Sus scrofa ACTB – Actin, cytoplasmic 1 [Q6QAQ1]

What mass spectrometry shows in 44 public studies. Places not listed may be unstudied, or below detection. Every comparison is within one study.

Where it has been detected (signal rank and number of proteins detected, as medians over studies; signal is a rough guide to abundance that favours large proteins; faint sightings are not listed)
airway leukocytes	rank 1 of 2400 (1 study)
pancreatic ductal organoids	rank 2 of 8300 (1 study)
jejunum	rank 1 of 1300 (1 study)
jejunum (Sus scrofa domesticus with Porcine epidemic diarrhea virus)	rank 1 of 1300 (1 study)
cerebral cortex	rank 3 of 4600 (1 study)
lung	rank 3 of 4200 (2 studies)
granulosa cells	rank 3 of 3700 (2 studies, 2 to 4)
monocyte-derived macrophages (Sus scrofa with African swine fever virus)	rank 1 of 270 (1 study)
anterior pituitary cells	rank 5 of 6400 (1 study)
caudate nucleus	rank 5 of 5100 (1 study)
monocyte-derived macrophages (Sus scrofa with Suid alphaherpesvirus 1)	rank 1 of 200 (1 study)
monocyte-derived macrophages	rank 1 of 170 (1 study)
endometrium	rank 6 of 5100 (1 study)
pancreas	rank 7 of 6900 (1 study)
artery	rank 5 of 2100 (1 study)
maxillary alveolar bone	rank 7 of 430 (1 study)
mandibular alveolar bone	rank 7 of 400 (1 study)
oocytes	rank 17 of 1700 (1 study)
longissimus dorsi muscle	rank 30 of 5100 (1 study)
feces (microbial community with Sus scrofa domesticus)	rank 6 of 160 (1 study)
kidney	rank 34 of 3300 (1 study)
fermented sausage (Sus scrofa with Lactococcus lactis)	rank 46 of 1900 (1 study)
small intestine submucosa	rank 45 of 1300 (1 study)
vocal fold	rank 52 of 1600 (1 study)
skeletal muscle (thigh)	rank 55 of 1700 (1 study)
cerebral cortex	rank 9 of 44 (1 study)
skeletal muscle (upper arm)	rank 55 of 1600 (1 study)
blood plasma	rank 50 of 1000 (1 study)
heart	rank 70 of 1700 (3 studies, 43 to 72)
skeletal muscle	rank 97 of 2600 (2 studies, 59 to 140)
articular cartilage	rank 48 of 520 (1 study)
heart	rank 80 of 1400 (1 study)
sperm	rank 100 of 1800 (1 study)
heart left ventricle	rank 89 of 1300 (1 study)
biceps femoris muscle	rank 94 of 910 (1 study)
triceps brachii muscle	rank 99 of 950 (1 study)
cartilage	rank 33 of 54 (1 study)
cerebrospinal fluid	rank 140 of 740 (1 study)
liver	rank 390 of 1900 (1 study)
blood serum	rank 170 of 320 (1 study)
pituitary gland	rank 3500 of 6400 (1 study)

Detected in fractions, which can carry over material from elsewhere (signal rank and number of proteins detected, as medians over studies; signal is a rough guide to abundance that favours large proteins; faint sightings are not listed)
artery, decellularized extracellular matrix	rank 3 of 2400 (1 study)
liver, microsomes	rank 4 of 1600 (1 study)
seminal plasma, extracellular vesicles	rank 10 of 1500 (4 studies, 5 to 18)
stomach, extracellular matrix	rank 8 of 560 (1 study)
liver, microsomes	rank 8 of 240 (1 study)
oviductal fluid, extracellular vesicles	rank 8 of 180 (1 study)
small intestine, extracellular matrix	rank 28 of 700 (1 study)
milk, extracellular vesicles	rank 18 of 280 (1 study)
esophagus, decellularized extracellular matrix	rank 12 of 93 (1 study)
small intestine, decellularized extracellular matrix	rank 27 of 220 (1 study)
stomach, decellularized extracellular matrix	rank 37 of 190 (1 study)

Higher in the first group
360 days vs 60 days of age [backfat of Ningxiang barrow pigs]: 1.3-fold (n=3)
Duchenne muscular dystrophy model (DMD exon 52 deletion) vs wild type [skeletal muscle (tibialis cranialis) of 3.5-month-old pigs]: 1.9-fold (n=3)

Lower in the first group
6 months vs 0 months old, large-body Lijiang pigs [longissimus dorsi muscle of large-body Lijiang pigs]: 1.6-fold (n=3)
6 months vs 0 months old, small-body Lijiang pigs [longissimus dorsi muscle of small-body Lijiang pigs]: 1.5-fold (n=3)
storage at -2 C for 25 days vs fresh [exudate from pork longissimus lumborum muscle, peptides below 10 kDa]: quantified only in fresh (n=3)
storage at 4 C for 15 days vs fresh [exudate from pork longissimus lumborum muscle, peptides below 10 kDa]: 5.1-fold (n=3)